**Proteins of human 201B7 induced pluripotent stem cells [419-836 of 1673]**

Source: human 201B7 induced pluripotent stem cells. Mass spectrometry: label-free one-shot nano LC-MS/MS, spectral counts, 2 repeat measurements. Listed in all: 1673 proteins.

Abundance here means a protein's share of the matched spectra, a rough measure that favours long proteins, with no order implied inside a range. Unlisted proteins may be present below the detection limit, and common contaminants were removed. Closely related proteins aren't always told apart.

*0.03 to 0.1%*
gene	name
ABCE1	ATP-binding cassette sub-family E member 1
ABCF1	ATP-binding cassette sub-family F member 1
ACADVL	Very long-chain specific acyl-CoA dehydrogenase, mitochondrial
ACAT2	Acetyl-CoA acetyltransferase, cytosolic
ACO1	Cytoplasmic aconitate hydratase
ACO2	Aconitate hydratase, mitochondrial
ACSL3	Fatty acid CoA ligase Acsl3
ACSL4	Long-chain-fatty-acid--CoA ligase 4
ACTA1	Actin, alpha skeletal muscle
ACTR3	Actin-related protein 3
ADH5	Alcohol dehydrogenase class-3
ADRM1	Proteasomal ubiquitin receptor ADRM1
ADSL	Adenylosuccinate lyase
ADSS2	Adenylosuccinate synthetase isozyme 2
AGPS	Alkyldihydroxyacetonephosphate synthase, peroxisomal
AHSA1	Activator of 90 kDa heat shock protein ATPase homolog 1
AIF1L	Allograft inflammatory factor 1-like
AIMP1	Aminoacyl tRNA synthase complex-interacting multifunctional protein 1
AIMP2	Aminoacyl tRNA synthase complex-interacting multifunctional protein 2
ALDH2	Aldehyde dehydrogenase, mitochondrial
ALDH9A1	4-trimethylaminobutyraldehyde dehydrogenase
ALYREF	THO complex subunit 4
ANP32A	Acidic leucine-rich nuclear phosphoprotein 32 family member A
ANXA7	Annexin A7
AP2A1	AP-2 complex subunit alpha-1
AP2B1	AP-2 complex subunit beta
AP3B1	AP-3 complex subunit beta-1
APEH	Acylamino-acid-releasing enzyme
ARF4	ADP-ribosylation factor 4
ARFGEF1	Brefeldin A-inhibited guanine nucleotide-exchange protein 1
ARHGAP1	Rho GTPase-activating protein 1
ARID1A	AT-rich interactive domain-containing protein 1A
ARPC4	Actin-related protein 2/3 complex subunit 4
ASMTL	Probable bifunctional dTTP/UTP pyrophosphatase/methyltransferase protein
ASNS	Asparagine synthetase [glutamine-hydrolyzing]
ATP5F1D	ATP synthase F(1) complex subunit delta, mitochondrial
ATP5PB	ATP synthase peripheral stalk subunit b, mitochondrial
ATP5PO	ATP synthase peripheral stalk subunit OSCP, mitochondrial
ATP6V1A	V-type proton ATPase catalytic subunit A
ATP6V1B2	V-type proton ATPase subunit B, brain isoform
ATXN2L	Ataxin-2-like protein
BANF1	Barrier-to-autointegration factor
BAZ1B	Tyrosine-protein kinase BAZ1B
BCAP31	B-cell receptor-associated protein 31
BCLAF1	Bcl-2-associated transcription factor 1
BTF3	Transcription factor BTF3
BTF3L4	Transcription factor BTF3 homolog 4
BZW2	eIF5-mimic protein 1
CALD1	Caldesmon
CALM1	Calmodulin-1
CAP1	Adenylyl cyclase-associated protein 1
CAPRIN1	Caprin-1
CAPZA1	F-actin-capping protein subunit alpha-1
CAPZA2	F-actin-capping protein subunit alpha-2
CARS1	Cysteine--tRNA ligase, cytoplasmic
CBR1	Carbonyl reductase [NADPH] 1
CBS	Cystathionine beta-synthase
CBX5	Chromobox protein homolog 5
CCAR2	Cell cycle and apoptosis regulator protein 2
CCDC6	Coiled-coil domain-containing protein 6
CCT6A	T-complex protein 1 subunit zeta
CDC37	Hsp90 co-chaperone Cdc37
CDC73	Parafibromin
CEBPZ	CCAAT/enhancer-binding protein zeta
CGN	Cingulin
CNN2	Calponin-2
CNOT1	CCR4-NOT transcription complex subunit 1
COPB1	Coatomer subunit beta
COPB2	Coatomer subunit beta'
COPE	Coatomer subunit epsilon
COPG2	Coatomer subunit gamma-2
COPS4	COP9 signalosome complex subunit 4
CORO1C	Coronin-1C
COTL1	Coactosin-like protein
COX6B1	Cytochrome c oxidase subunit 6B1
CPNE1	Copine-1
CPSF1	Cleavage and polyadenylation specificity factor subunit 1
CTBP2	C-terminal-binding protein 2
CTNNB1	Catenin beta-1
CTNND1	Catenin delta-1
CTTN	Src substrate cortactin
CUL1	Cullin-1
CYB5R3	NADH-cytochrome b5 reductase 3
DDB1	DNA damage-binding protein 1
DDOST	Dolichyl-diphosphooligosaccharide--protein glycosyltransferase 48 kDa subunit
DDT	D-dopachrome decarboxylase
DDX27	Probable ATP-dependent RNA helicase DDX27
DDX42	ATP-dependent RNA helicase DDX42
DDX46	Probable ATP-dependent RNA helicase DDX46
DDX6	Probable ATP-dependent RNA helicase DDX6
DIAPH1	Protein diaphanous homolog 1
DLAT	Dihydrolipoyllysine-residue acetyltransferase component of pyruvate dehydrogenase complex, mitochondrial
DNAJA2	DnaJ homolog subfamily A member 2
DNAJC7	DnaJ homolog subfamily C member 7
DNAJC8	DnaJ homolog subfamily C member 8
DNM1L	Dynamin-1-like protein
DNMT3A	DNA (cytosine-5)-methyltransferase 3A
DNTTIP2	Deoxynucleotidyltransferase terminal-interacting protein 2
DPP3	Dipeptidyl peptidase 3
DPPA4	Developmental pluripotency-associated protein 4
DSP	Desmoplakin
DSTN	Destrin
DYNC1I2	Cytoplasmic dynein 1 intermediate chain 2
DYNLL1	Dynein light chain 1, cytoplasmic
ECPAS	Proteasome adapter and scaffold protein ECM29
EEF1D	Elongation factor 1-delta
EIF2S1	Eukaryotic translation initiation factor 2 subunit 1
EIF2S2	Eukaryotic translation initiation factor 2 subunit 2
EIF2S3/EIF2S3B	Eukaryotic translation initiation factor 2 subunit 3
EIF3H	Eukaryotic translation initiation factor 3 subunit H
EIF3I	Eukaryotic translation initiation factor 3 subunit I
EIF3L	Eukaryotic translation initiation factor 3 subunit L
EIF3M	Eukaryotic translation initiation factor 3 subunit M
EIF4G2	Eukaryotic translation initiation factor 4 gamma 2
EIF5B	Eukaryotic translation initiation factor 5B
ELAVL1	ELAV-like protein 1
ELOB	Elongin-B
EML4	Echinoderm microtubule-associated protein-like 4
ENO2	Gamma-enolase
EPB41L2	Band 4.1-like protein 2
EPCAM	Epithelial cell adhesion molecule
ERH	Enhancer of rudimentary homolog
ERLIN2	Erlin-2
ERP44	Endoplasmic reticulum resident protein 44
ESYT1	Extended synaptotagmin-1
ETF1	Eukaryotic peptide chain release factor subunit 1
ETFA	Electron transfer flavoprotein subunit alpha, mitochondrial
EWSR1	RNA-binding protein EWS
EXOSC6	Exosome complex component MTR3
FARSB	Phenylalanine--tRNA ligase beta subunit
FH	Fumarate hydratase, mitochondrial
FKBP10	Peptidyl-prolyl cis-trans isomerase FKBP10
FKBP3	Peptidyl-prolyl cis-trans isomerase FKBP3
FKBP8	Peptidyl-prolyl cis-trans isomerase FKBP8
FLOT2	Flotillin-2
FUS	RNA-binding protein FUS
G3BP2	Ras GTPase-activating protein-binding protein 2
GALNT2	Polypeptide N-acetylgalactosaminyltransferase 2
GATD3	Glutamine amidotransferase-like class 1 domain-containing protein 3, mitochondrial
GFPT1	Glutamine--fructose-6-phosphate aminotransferase [isomerizing] 1
GLUD1	Glutamate dehydrogenase 1, mitochondrial
GMPS	GMP synthase [glutamine-hydrolyzing]
GNAI2	Guanine nucleotide-binding protein G(i) subunit alpha-2
GNG5	Guanine nucleotide-binding protein G(I)/G(S)/G(O) subunit gamma-5
GNPDA1	Glucosamine-6-phosphate deaminase 1
GPI	Glucose-6-phosphate isomerase
GPS1	COP9 signalosome complex subunit 1
GRIPAP1	GRIP1-associated protein 1
GSN	Gelsolin
GSPT2	Eukaryotic peptide chain release factor GTP-binding subunit ERF3B
GTF3C1	General transcription factor 3C polypeptide 1
GTPBP4	GTP-binding protein 4
HACD3	Very-long-chain (3R)-3-hydroxyacyl-CoA dehydratase 3
HADHA	Trifunctional enzyme subunit alpha, mitochondrial
HDAC2	Histone deacetylase 2
HDGFL2	Hepatoma-derived growth factor-related protein 2
HEATR1	HEAT repeat-containing protein 1
HELLS	Lymphoid-specific helicase
HINT1	Adenosine 5'-monophosphoramidase HINT1
HMGA2	High mobility group protein HMGI-C
HMGB2	High mobility group protein B2
HMGCS1	Hydroxymethylglutaryl-CoA synthase, cytoplasmic
HMGN1	Non-histone chromosomal protein HMG-14
HNRNPLL	Heterogeneous nuclear ribonucleoprotein L-like
HNRNPUL1	Heterogeneous nuclear ribonucleoprotein U-like protein 1
HSD17B12	Very-long-chain 3-oxoacyl-CoA reductase
IGF2BP2	Insulin-like growth factor 2 mRNA-binding protein 2
IGF2R	Cation-independent mannose-6-phosphate receptor
ILF2	Interleukin enhancer-binding factor 2
IPO9	Importin-9
ISYNA1	Inositol-3-phosphate synthase 1
KARS1	Lysine--tRNA ligase
KDM1A	Lysine-specific histone demethylase 1A
KIF11	Kinesin-like protein KIF11
KIF5B	Kinesin-1 heavy chain
KPNA2	Importin subunit alpha-1
KPNA4	Importin subunit alpha-3
LAP3	Cytosol aminopeptidase
LARP1	La-related protein 1
LMAN1	Protein ERGIC-53
LMNA	Prelamin-A/C
LONP1	Lon protease homolog, mitochondrial
LPCAT1	Lysophosphatidylcholine acyltransferase 1
LRP1	Prolow-density lipoprotein receptor-related protein 1
LRRC47	Leucine-rich repeat-containing protein 47
LRRC59	Leucine-rich repeat-containing protein 59
LSM8	U6 snRNA-associated Sm-like protein LSm8
LTA4H	Leukotriene A-4 hydrolase
LUC7L2	Putative RNA-binding protein Luc7-like 2
MAGOHB	Protein mago nashi homolog 2
MANF	Mesencephalic astrocyte-derived neurotrophic factor
MAP1S	Microtubule-associated protein 1S
MAPRE1	Microtubule-associated protein RP/EB family member 1
METAP2	Methionine aminopeptidase 2
MSH2	DNA mismatch repair protein Msh2
MTA3	Metastasis-associated protein MTA3
MTDH	Protein LYRIC
MTHFD1L	Monofunctional C1-tetrahydrofolate synthase, mitochondrial
MYBBP1A	Myb-binding protein 1A
MYL12A	Myosin regulatory light chain 12A
NAA15	N-alpha-acetyltransferase 15, NatA auxiliary subunit
NACC1	Nucleus accumbens-associated protein 1
NAPA	Alpha-soluble NSF attachment protein
NAT10	RNA cytidine acetyltransferase
NCAPD2	Condensin complex subunit 1
NCBP1	Nuclear cap-binding protein subunit 1
NIPSNAP1	Protein NipSnap homolog 1
NME1	Nucleoside diphosphate kinase A
NOC2L	Nucleolar complex protein 2 homolog
NOLC1	Nucleolar and coiled-body phosphoprotein 1
NOMO2	BOS complex subunit NOMO2
NOP2	28S rRNA (cytosine(4447)-C(5))-methyltransferase
NPC2	NPC intracellular cholesterol transporter 2
NSUN2	RNA cytosine C(5)-methyltransferase NSUN2
NUCB1	Nucleobindin-1
NUP133	Nuclear pore complex protein Nup133
NUP210	Nuclear pore membrane glycoprotein 210
NUP62	Nuclear pore glycoprotein p62
NUP93	Nuclear pore complex protein Nup93
NUP98	Nuclear pore complex protein Nup98-Nup96
OGA	Protein O-GlcNAcase
OGDH	2-oxoglutarate dehydrogenase complex component E1
OLA1	Obg-like ATPase 1
OPA1	Dynamin-like GTPase OPA1, mitochondrial
OTUB1	Ubiquitin thioesterase OTUB1
OXSR1	Serine/threonine-protein kinase OSR1
PABPN1	Polyadenylate-binding protein 2
PAFAH1B3	Platelet-activating factor acetylhydrolase IB subunit alpha1
PAICS	Bifunctional phosphoribosylaminoimidazole carboxylase/phosphoribosylaminoimidazole succinocarboxamide synthetase
PARK7	Parkinson disease protein 7
PAWR	PRKC apoptosis WT1 regulator protein
PCMT1	Protein-L-isoaspartate(D-aspartate) O-methyltransferase
PCNP	PEST proteolytic signal-containing nuclear protein
PDCD11	Protein RRP5 homolog
PDCD6IP	Programmed cell death 6-interacting protein
PDHA1	Pyruvate dehydrogenase E1 component subunit alpha, somatic form, mitochondrial
PDHB	Pyruvate dehydrogenase E1 component subunit beta, mitochondrial
PELP1	Proline-, glutamic acid- and leucine-rich protein 1
PEPD	Xaa-Pro dipeptidase
PFKL	ATP-dependent 6-phosphofructokinase, liver type
PGD	6-phosphogluconate dehydrogenase, decarboxylating
PGRMC1	Membrane-associated progesterone receptor component 1
PLAA	Phospholipase A-2-activating protein
PLD3	5'-3' exonuclease PLD3
PLIN3	Perilipin-3
PMPCA	Mitochondrial-processing peptidase subunit alpha
PNN	Pinin
PNP	Purine nucleoside phosphorylase
POGZ	Pogo transposable element with ZNF domain
POLD1	DNA polymerase delta catalytic subunit
POLR2A	DNA-directed RNA polymerase II subunit RPB1
POLR2B	DNA-directed RNA polymerase II subunit RPB2
POLR2C	DNA-directed RNA polymerase II subunit RPB3
PPA1	Inorganic pyrophosphatase
PPIB	Peptidyl-prolyl cis-trans isomerase B
PPP1CC	Serine/threonine-protein phosphatase PP1-gamma catalytic subunit
PPP2CB	Serine/threonine-protein phosphatase 2A catalytic subunit beta isoform
PRDX3	Thioredoxin-dependent peroxide reductase, mitochondrial
PRDX4	Peroxiredoxin-4
PRDX5	Peroxiredoxin-5, mitochondrial
PRMT5	Protein arginine N-methyltransferase 5
PRPF40A	Pre-mRNA-processing factor 40 homolog A
PRPF6	Pre-mRNA-processing factor 6
PRPS1	Ribose-phosphate pyrophosphokinase 1
PRRC2C	Protein PRRC2C
PSMA1	Proteasome subunit alpha type-1
PSMA3	Proteasome subunit alpha type-3
PSMA4	Proteasome subunit alpha type-4
PSMA7	Proteasome subunit alpha type-7
PSMB3	Proteasome subunit beta type-3
PSMB5	Proteasome subunit beta type-5
PSMC3	26S proteasome regulatory subunit 6A
PSMC5	26S proteasome regulatory subunit 8
PSMC6	26S proteasome regulatory subunit 10B
PSMD12	26S proteasome non-ATPase regulatory subunit 12
PSMD13	26S proteasome non-ATPase regulatory subunit 13
PSMD3	26S proteasome non-ATPase regulatory subunit 3
PSMD6	26S proteasome non-ATPase regulatory subunit 6
PSMD7	26S proteasome non-ATPase regulatory subunit 7
PSPC1	Paraspeckle component 1
PTGES3	Prostaglandin E synthase 3
PTMA	Prothymosin alpha
PYCR1	Pyrroline-5-carboxylate reductase 1, mitochondrial
PYCR2	Pyrroline-5-carboxylate reductase 2
PYGB	Glycogen phosphorylase, brain form
RAB11B	Ras-related protein Rab-11B
RAB1A	Ras-related protein Rab-1A
RAB2A	Ras-related protein Rab-2A
RAB3GAP2	Rab3 GTPase-activating protein non-catalytic subunit
RAB6A	Ras-related protein Rab-6A
RAB7A	Ras-related protein Rab-7a
RAD21	Double-strand-break repair protein rad21 homolog
RAD23B	UV excision repair protein RAD23 homolog B
RBBP4	Histone-binding protein RBBP4
RBBP7	Histone-binding protein RBBP7
RBM14	RNA-binding protein 14
RBM15	RNA-binding protein 15
RBM4	RNA-binding protein 4
RBPMS	RNA-binding protein with multiple splicing
RCC1	Regulator of chromosome condensation
RCN1	Reticulocalbin-1
RCN2	Reticulocalbin-2
RECQL	ATP-dependent DNA helicase Q1
RFC2	Replication factor C subunit 2
RFC4	Replication factor C subunit 4
RHOC	Rho-related GTP-binding protein RhoC
RPA3	Replication protein A 14 kDa subunit
RPL10A	Large ribosomal subunit protein uL1
RPL13A	Large ribosomal subunit protein uL13
RPL18	Large ribosomal subunit protein eL18
RPL23	Large ribosomal subunit protein uL14
RPL23A	Large ribosomal subunit protein uL23
RPL24	Large ribosomal subunit protein eL24
RPL30	Large ribosomal subunit protein eL30
RPL36A	Large ribosomal subunit protein eL42
RPLP2	Large ribosomal subunit protein P2
RPS12	Small ribosomal subunit protein eS12
RPS14	Small ribosomal subunit protein uS11
RPS15	Small ribosomal subunit protein uS19
RPS17	Small ribosomal subunit protein eS17
RPS19	Small ribosomal subunit protein eS19
RPS20	Small ribosomal subunit protein uS10
RPS21	Small ribosomal subunit protein eS21
RPS23	Small ribosomal subunit protein uS12
RPS29	Small ribosomal subunit protein uS14
RRAS2	Ras-related protein R-Ras2
RRM1	Ribonucleoside-diphosphate reductase large subunit
RRP12	RRP12-like protein
RSL1D1	Ribosomal L1 domain-containing protein 1
RTCB	RNA-splicing ligase RtcB homolog
RTN4	Reticulon-4
SACM1L	Phosphatidylinositol-3-phosphatase SAC1
SAE1	SUMO-activating enzyme subunit 1
SALL2	Sal-like protein 2
SAMHD1	Deoxynucleoside triphosphate triphosphohydrolase SAMHD1
SARS1	Serine--tRNA ligase, cytoplasmic
SARS2	Serine--tRNA ligase, mitochondrial
SART1	U4/U6.U5 tri-snRNP-associated protein 1
SART3	Spliceosome associated factor 3, U4/U6 recycling protein
SCFD1	Sec1 family domain-containing protein 1
SDHA	Succinate dehydrogenase [ubiquinone] flavoprotein subunit, mitochondrial
SEPTIN11	Septin-11
SEPTIN2	Septin-2
SEPTIN7	Septin-7
SF1	Splicing factor 1
SF3A3	Splicing factor 3A subunit 3
SGTA	Small glutamine-rich tetratricopeptide repeat-containing protein alpha
SH3PXD2B	SH3 and PX domain-containing protein 2B
SIN3A	Paired amphipathic helix protein Sin3a
SLC16A1	Monocarboxylate transporter 1
SLC1A5	Neutral amino acid transporter B(0)
SLC25A1	Tricarboxylate transport protein, mitochondrial
SLC25A11	Mitochondrial 2-oxoglutarate/malate carrier protein
SLC2A3/SLC2A14	Solute carrier family 2, facilitated glucose transporter member 3
SMARCA1	SWI/SNF-related matrix-associated actin-dependent regulator of chromatin subfamily A member 1
SMARCE1	SWI/SNF-related matrix-associated actin-dependent regulator of chromatin subfamily E member 1
SMC2	Structural maintenance of chromosomes protein 2
SMC4	Structural maintenance of chromosomes protein 4
SMS	Spermine synthase
SNRNP40	U5 small nuclear ribonucleoprotein 40 kDa protein
SNRNP70	U1 small nuclear ribonucleoprotein 70 kDa
SON	Protein SON
SRI	Sorcin
SRP14	Signal recognition particle 14 kDa protein
SRSF6	Serine/arginine-rich splicing factor 6
SRSF7	Serine/arginine-rich splicing factor 7
SSRP1	FACT complex subunit SSRP1
STAT3	Signal transducer and activator of transcription 3
STK26	Serine/threonine-protein kinase 26
STMN1	Stathmin
STOML2	Stomatin-like protein 2, mitochondrial
STRAP	Serine-threonine kinase receptor-associated protein
TAGLN2	Transgelin-2
TALDO1	Transaldolase
TARDBP	TAR DNA-binding protein 43
TBCB	Tubulin-folding cofactor B
TBL3	Transducin beta-like protein 3
TCERG1	Transcription elongation regulator 1
TECR	Very-long-chain enoyl-CoA reductase
TIAL1	Nucleolysin TIAR
TIMM44	Mitochondrial import inner membrane translocase subunit TIM44
TMED10	Transmembrane emp24 domain-containing protein 10
TMPO	Lamina-associated polypeptide 2, isoform alpha
TMX1	Thioredoxin-related transmembrane protein 1
TOMM22	Mitochondrial import receptor subunit TOM22 homolog
TOP1	DNA topoisomerase 1
TPP2	Tripeptidyl-peptidase 2
TPT1	Translationally-controlled tumor protein
TRIM24	Transcription intermediary factor 1-alpha
TRMT10C	tRNA methyltransferase 10 homolog C
TUBB3	Tubulin beta-3 chain
TUBB4B	Tubulin beta-4B chain
TWF2	Twinfilin-2
TXN	Thioredoxin
TXNDC12	Thioredoxin domain-containing protein 12
TXNDC5	Thioredoxin domain-containing protein 5
U2SURP	U2 snRNP-associated SURP motif-containing protein
UBAP2L	Ubiquitin-associated protein 2-like
UBE2L3	Ubiquitin-conjugating enzyme E2 L3
UBXN7	UBX domain-containing protein 7
UGGT1	UDP-glucose:glycoprotein glucosyltransferase 1
UPF1	Regulator of nonsense transcripts 1
UQCRFS1	Cytochrome b-c1 complex subunit Rieske, mitochondrial
USP10	Ubiquitin carboxyl-terminal hydrolase 10
USP11	Ubiquitin carboxyl-terminal hydrolase 11
USP14	Ubiquitin carboxyl-terminal hydrolase 14
USP5	Ubiquitin carboxyl-terminal hydrolase 5
VASP	Vasodilator-stimulated phosphoprotein
VDAC2	Non-selective voltage-gated ion channel VDAC2
VIM	Vimentin
WARS1	Tryptophan--tRNA ligase, cytoplasmic
WDHD1	WD repeat and HMG-box DNA-binding protein 1
WDR12	Ribosome biogenesis protein WDR12
WDR75	WD repeat-containing protein 75
XPO7	Exportin-7
XPOT	Exportin-T
YAP1	Transcriptional coactivator YAP1
ZFR	Zinc finger RNA-binding protein